# DCXR (L-xylulose reductase), Homo sapiens (entries 1 to 262 of 1048)

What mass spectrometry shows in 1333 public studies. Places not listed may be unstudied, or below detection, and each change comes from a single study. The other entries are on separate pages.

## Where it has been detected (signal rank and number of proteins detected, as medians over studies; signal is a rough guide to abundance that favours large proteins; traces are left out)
prostate tumor orthograft (Homo sapiens with Mus musculus) — #12 of 3000 (1 study)
hepatocytes — #14 of 3500 (7 studies, 13 to 93)
liver — #23 of 4700 (21 studies, middle half 16 to 40)
primary hepatocytes — #25 of 4900 (3 studies, 9 to 26)
hepatocyte spheroids — #31 of 3200 (3 studies, 26 to 95)
intestine — #79 of 2600 (1 study)
kidney cortex — #110 of 4600 (2 studies, 60 to 150)
BT-474 cells — #170 of 5800 (4 studies, 47 to 440)
occipital artery — #150 of 4200 (1 study)
CaOV3 cells — #170 of 5000 (1 study)
liver spheroids — #150 of 3700 (2 studies, 110 to 190)
bile — #110 of 2000 (2 studies, 100 to 120)
kidney — #140 of 2700 (10 studies, middle half 110 to 230)
HepaRG cells — #140 of 2200 (3 studies, 38 to 260)
temporal artery — #190 of 4200 (1 study)
kidney tubules — #220 of 5000 (1 study)
kidney tubulointerstitium — #260 of 6800 (1 study)
Purkinje cells — #210 of 3400 (1 study)
tubulointerstitium — #130 of 1300 (1 study)
SK-BR-3 cells — #280 of 5600 (3 studies, 120 to 1300)
jejunal enteroids — #330 of 6700 (1 study)
semen — #150 of 1300 (2 studies, 120 to 180)
mammary xenograft tumor (Homo sapiens with Mus musculus) — #380 of 8100 (1 study)
2-cell embryo — #350 of 6100 (1 study)
prostate cancer organoids — #390 of 7100 (1 study)
skin tumor — #400 of 6500 (1 study)
sperm — #260 of 2600 (9 studies, middle half 190 to 440)
NIH:OVCAR-3 cells — #360 of 4900 (1 study)
myocardium — #280 of 2800 (1 study)
left ventricle — #370 of 5000 (5 studies, 250 to 690)
Merkel cell carcinoma xenograft tumor (Homo sapiens with Mus musculus) — #550 of 11000 (1 study)
germinal vesicle oocytes — #420 of 6000 (1 study)
Huh7 xenograft tumor (Homo sapiens with Mus musculus) — #360 of 4400 (1 study)
metastatic pancreatic ductal adenocarcinoma tumor — #460 of 7000 (1 study)
naive T cells — #420 of 5400 (1 study)
OVSAHO cells — #410 of 5000 (1 study)
seminal plasma — #170 of 780 (1 study)
liver metastasis — #510 of 7000 (1 study)
substantia nigra — #430 of 4800 (3 studies, 300 to 580)
293T cells (Homo sapiens with Severe acute respiratory syndrome coronavirus 2) — #550 of 7600 (1 study)
patient-derived tumoroids — #520 of 6600 (1 study)
heart — #340 of 2800 (5 studies, 250 to 360)
adrenal gland — #520 of 6300 (3 studies, 180 to 1500)
JeKo-1 cells — #500 of 5500 (1 study)
oocytes — #300 of 1900 (1 study)
heart left ventricle — #380 of 3100 (5 studies, 200 to 580)
skin-derived mast cells — #440 of 4100 (1 study)
differentiated neurons — #390 of 3200 (1 study)
HepAD38 cells — #460 of 4400 (1 study)
LNCaP cells — #500 of 5000 (8 studies, middle half 310 to 600)
prostate — #360 of 2500 (5 studies, 90 to 380)
cerebellum — #440 of 3700 (5 studies, 350 to 900)
left atrium — #520 of 5300 (1 study)
Kasumi-1 cells — #500 of 4500 (3 studies, 480 to 630)
anterior lens capsule — #550 of 5500 (1 study)
22Rv1 cells — #530 of 5100 (8 studies, middle half 400 to 1300)
LP-1 cells — #670 of 8100 (1 study)
H460 cells — #610 of 6500 (1 study)
entorhinal cortex — #520 of 4800 (1 study)
trophectoderm-like cells — #710 of 8600 (1 study)
SaOS-2 cells — #560 of 5400 (2 studies, 440 to 680)
perirhinal cortex — #540 of 4900 (1 study)
rectal cancer — #490 of 4000 (1 study)
brainstem — #490 of 4000 (1 study)
soleus muscle — #540 of 4700 (2 studies, 360 to 710)
liver microtissues — #280 of 1300 (1 study)
VCaP cells — #620 of 6300 (2 studies, 460 to 790)
OE19 cells — #450 of 3200 (1 study)
IGROV1 cells — #570 of 5200 (1 study)
interventricular septum — #600 of 5400 (1 study)
C3A cells — #480 of 3400 (1 study)
CA1 region of hippocampus — #600 of 5300 (1 study)
SW1463 cells — #770 of 8600 (1 study)
jejunal mucosa — #670 of 6400 (1 study)
HepG2 cells — #650 of 5800 (21 studies, middle half 370 to 900)
right atrium — #620 of 5200 (2 studies, 520 to 720)
liver perfusate — #110 of 170 (1 study)
endometrial organoids — #280 of 1100 (1 study)
mature monocyte-derived dendritic cells — #540 of 3800 (1 study)
bone marrow plasma cells — #620 of 4900 (2 studies, 550 to 690)
jejunal enterocytes — #700 of 6200 (1 study)
pancreas — #600 of 4500 (5 studies, 220 to 830)
glioma stem cells — #760 of 7000 (3 studies, 680 to 4500)
lung adenocarcinoma cells — #690 of 5600 (3 studies, 390 to 790)
lung alveoli — #380 of 1700 (1 study)
MEG-01 cells — #800 of 7300 (2 studies, 400 to 1200)
skull — #610 of 4200 (2 studies, 210 to 1000)
KM12C cells — #770 of 6800 (1 study)
colon goblet cells — #770 of 6800 (1 study)
skin mast cells — #510 of 2900 (1 study)
left ventricle myocardium — #490 of 2700 (3 studies, 200 to 620)
paraganglioma — #560 of 3500 (1 study)
OPM-2 cells — #860 of 8100 (1 study)
WaGa cells (Homo sapiens with Merkel cell polyomavirus) — #620 of 4200 (1 study)
epithelium overlying fibroblastic foci — #490 of 2500 (1 study)
glomeruli — #620 of 4000 (2 studies, 600 to 640)
T-REx-293 cells — #850 of 7100 (2 studies, 610 to 1100)
medulloblastoma tumor — #920 of 8300 (1 study)
cultured adipocytes — #790 of 6000 (1 study)
MDA-MB-415 cells — #650 of 4000 (1 study)
subcutaneous adipose tissue — #570 of 3100 (4 studies, 540 to 980)
adipocytes — #630 of 3700 (2 studies, 370 to 890)
MV4-11 cells — #830 of 6300 (6 studies, 370 to 1400)
memory T cells — #780 of 5500 (1 study)
intervertebral disc — #390 of 1400 (1 study)
pancreatic duct-like organoids — #750 of 5200 (2 studies, 740 to 760)
SEM cells — #950 of 8100 (1 study)
blastocyst — #800 of 5800 (1 study)
KURAMOCHI cells — #750 of 5100 (1 study)
stratum corneum — #630 of 3500 (1 study)
MCF-7 cells — #690 of 4200 (33 studies, middle half 560 to 1000)
visceral adipose tissue — #510 of 2300 (3 studies, 480 to 620)
B cells — #710 of 4400 (2 studies, 440 to 980)
HEK293 Flp-In cells — #980 of 8400 (1 study)
T47D cells — #700 of 4300 (8 studies, middle half 570 to 820)
breast tumor — #650 of 3700 (8 studies, middle half 400 to 810)
adipose tissue mast cells — #590 of 3000 (1 study)
dentate gyrus — #760 of 4900 (1 study)
LNCaP AI cells — #900 of 6700 (1 study)
ES-2 cells — #760 of 4800 (1 study)
PeTa cells — #670 of 3700 (1 study)
skull bone marrow — #730 of 4300 (1 study)
Caco-2 cells — #780 of 4900 (6 studies, 550 to 1500)
lens — #330 of 880 (2 studies)
HL-60 cells — #760 of 4600 (6 studies, 510 to 1600)
meninges — #590 of 2800 (2 studies, 340 to 840)
Flp-In T-REx 293 cells — #1000 of 8300 (1 study)
placental villi (Homo sapiens with Zika virus) — #650 of 3200 (1 study)
lymphoma cell lines — #1100 of 9100 (1 study)
NUGC cells — #540 of 2200 (1 study)
induced hepatocytes — #880 of 5900 (1 study)
brain — #790 of 4700 (5 studies, 260 to 1200)
right ventricle myocardium — #590 of 2600 (1 study)
pancreatic islets — #790 of 4700 (3 studies, 510 to 1200)
exocrine pancreas — #890 of 5800 (2 studies, 680 to 1100)
monocyte-derived mature dendritic cells — #730 of 3900 (1 study)
epidermis — #580 of 2400 (2 studies, 480 to 690)
chronic lymphocytic leukemia cells — #730 of 3800 (3 studies, 190 to 780)
small airway — #610 of 2600 (1 study)
colorectal adenoma — #860 of 5200 (2 studies, 690 to 1000)
colorectal cancer organoids — #810 of 4600 (4 studies, 530 to 2000)
AML blasts — #910 of 5800 (2 studies, 430 to 1400)
nasal mucosa — #760 of 4000 (1 study)
metastatic tumor — #550 of 2100 (1 study)
ventricular zone — #610 of 2600 (1 study)
Ramos cells — #900 of 5500 (4 studies, 770 to 1100)
bile duct — #830 of 4600 (1 study)
HEK293A cells — #800 of 4400 (1 study)
alveoli — #460 of 1400 (1 study)
esophageal epithelium — #610 of 2500 (1 study)
ABC-1 cells — #710 of 3300 (1 study)
BEAS-2B cells — #890 of 5100 (2 studies, 460 to 1300)
LPS141 cells — #1000 of 6600 (1 study)
sensorimotor cortex — #700 of 3200 (1 study)
craniopharyngioma — #740 of 3600 (1 study)
SW620 cells — #880 of 5000 (6 studies, 690 to 1600)
pancreatic neuroendocrine neoplasm — #1000 of 7000 (1 study)
intracranial artery — #260 of 420 (1 study)
SW480 cells — #1000 of 6500 (9 studies, middle half 870 to 1400)
hepatocyte-like cells — #720 of 3300 (1 study)
pelvis — #920 of 5400 (1 study)
MKL-1 cells (Homo sapiens with Merkel cell polyomavirus) — #790 of 3900 (1 study)
trigeminal ganglion — #600 of 2300 (1 study)
articular chondrocytes — #1100 of 7200 (1 study)
THP-1 cells (Homo sapiens with Semliki Forest virus) — #900 of 4900 (1 study)
breast milk — #280 of 460 (1 study)
pericytes — #1000 of 6500 (1 study)
skeletal muscle — #600 of 2100 (16 studies, middle half 480 to 730)
iPSC-derived cortical neurons — #960 of 5500 (2 studies, 360 to 1600)
LGG275 astrocytoma cells — #950 of 5300 (1 study)
iPSC-derived neurons — #1100 of 6900 (5 studies, 590 to 2200)
choroid plexus organoids — #1000 of 6300 (1 study)
placental villi — #740 of 3200 (1 study)
vertebra bone marrow — #970 of 5400 (1 study)
neuroblastoma cells — #810 of 3800 (1 study)
iPSC-derived midbrain progenitor cells — #1100 of 6700 (1 study)
glomerulus — #530 of 1600 (6 studies, 100 to 920)
premotor cortex — #800 of 3700 (1 study)
B-ALL cells — #570 of 1800 (1 study)
QH cells — #790 of 3500 (1 study)
cerebral cortex — #990 of 5500 (5 studies, 480 to 1600)
HCC1937 cells — #850 of 4100 (1 study)
NBL-S cells — #840 of 3900 (1 study)
peripheral blood AML blasts — #1000 of 5500 (1 study)
thyroid gland — #850 of 4000 (3 studies, 580 to 1300)
breast lobules — #400 of 900 (1 study)
MAST109 cells — #1300 of 8700 (1 study)
honeycomb cyst airway — #800 of 3500 (1 study)
MCF7-TR cells — #760 of 3100 (1 study)
infected red blood cells (Plasmodium falciparum with Homo sapiens) — #600 of 1900 (1 study)
NLF cells — #820 of 3600 (1 study)
gastric tumor tissue — #530 of 1500 (1 study)
enteroids — #1100 of 6300 (1 study)
KCNR cells — #1300 of 8700 (1 study)
leukemic stem/progenitor cells — #1200 of 7800 (1 study)
HEK293T cells (Homo sapiens with Severe acute respiratory syndrome coronavirus 2) — #1000 of 5200 (1 study)
HEL cells — #1000 of 5500 (1 study)
thoracic aorta — #1200 of 6800 (1 study)
skin dermal-epidermal junction — #420 of 920 (1 study)
thrombus — #680 of 2300 (1 study)
urinary bladder — #960 of 4600 (1 study)
intervertebral disc (Homo sapiens with Mycobacterium tuberculosis) — #530 of 1400 (1 study)
OCI-AML5 cells — #1100 of 5900 (1 study)
sweat — #430 of 920 (2 studies, 420 to 450)
left atrial appendage — #670 of 2200 (1 study)
nasal epithelium ALI culture (Homo sapiens with Severe acute respiratory syndrome coronavirus 2) — #940 of 4300 (1 study)
293T cells — #1100 of 5400 (2 studies, 520 to 1600)
colon cancer cells — #1100 of 6100 (1 study)
olfactory mucosa — #840 of 3300 (1 study)
circulating osteoprogenitor cells — #780 of 2900 (1 study)
HCT116 cells — #1100 of 5300 (33 studies, middle half 920 to 1400)
gastric tumor tissue immune cells — #590 of 1600 (1 study)
nasal epithelium ALI culture — #960 of 4300 (1 study)
retina — #940 of 4100 (2 studies, 810 to 1100)
peripheral blood leukemia cells — #1100 of 5600 (3 studies, 1100 to 1400)
pancreatic cancer cells — #1200 of 6300 (3 studies, 800 to 1500)
Flp-In 293 cells — #1300 of 7700 (1 study)
prostate cancer cells — #1200 of 7100 (3 studies, 540 to 1600)
CD8+ CAR-T cells — #1200 of 6400 (1 study)
CD3+ T cells — #820 of 3100 (1 study)
iPSC-derived midbrain dopaminergic neurons — #1200 of 6800 (2 studies, 1000 to 1400)
SKM-1 cells — #1200 of 6000 (1 study)
CD4+ CAR-T cells — #1100 of 5100 (1 study)
gastric cancer cell lines — #1300 of 7500 (1 study)
neuroepithelial stem cells — #850 of 3200 (1 study)
middle temporal gyrus — #860 of 3200 (1 study)
amygdala — #620 of 1700 (1 study)
intestinal organoid monolayers (Homo sapiens with microbial community) — #1200 of 6300 (1 study)
RERF-LC-KJ cells — #860 of 3300 (1 study)
iPSC-derived microglia — #1000 of 4800 (4 studies, 590 to 1400)
pelvis bone marrow — #1100 of 5500 (1 study)
mobilized peripheral blood CD34+ cells — #1400 of 8300 (1 study)
OE33 cells — #1000 of 4600 (2 studies, 730 to 1300)
Mono-Mac-6 cells — #1200 of 6000 (1 study)
mature scar — #580 of 1400 (1 study)
iPSC-derived dopaminergic neurons — #1400 of 8800 (1 study)
esophagus — #1000 of 4600 (4 studies, 1000 to 1700)
Calu-3 cells — #1300 of 7400 (2 studies, 920 to 1700)
HEK293 cells — #1200 of 5700 (50 studies, middle half 890 to 1600)
red blood cells — #450 of 840 (3 studies, 250 to 480)
skeletal muscle fibers — #720 of 2200 (7 studies, 620 to 840)
conventional CD4+ T cells — #850 of 3000 (1 study)
ascending colon — #740 of 2300 (1 study)
CD4+CCR6+ T cells — #1100 of 5000 (1 study)
imBMEP-A cells — #930 of 3500 (1 study)
U1 cells (Homo sapiens with Human immunodeficiency virus 1) — #1300 of 6400 (1 study)
ocular surface — #620 of 1600 (1 study)
iris — #820 of 2800 (1 study)
olfactory bulb — #860 of 3000 (2 studies, 860 to 870)
platelets — #930 of 3500 (5 studies, 690 to 1200)
thyroid — #690 of 1900 (3 studies, 580 to 710)
frontal cortex — #930 of 3500 (6 studies, 440 to 1400)
ovarian tumor — #1300 of 7300 (3 studies, 1100 to 1400)
PLB-985 cells — #1200 of 5900 (1 study)
IMR-90 cells — #1400 of 7500 (1 study)
melanoma — #1400 of 7300 (3 studies, 650 to 1400)
intestinal epithelial cell monolayers — #1200 of 5500 (1 study)
differentiated neural progenitor cells — #1200 of 5900 (1 study)
medulla oblongata — #860 of 2900 (1 study)
bone marrow — #990 of 3800 (2 studies, 670 to 1300)
neural progenitor cells — #1300 of 6500 (4 studies, 960 to 1600)
SK-MEL-147 cells — #1400 of 8000 (1 study)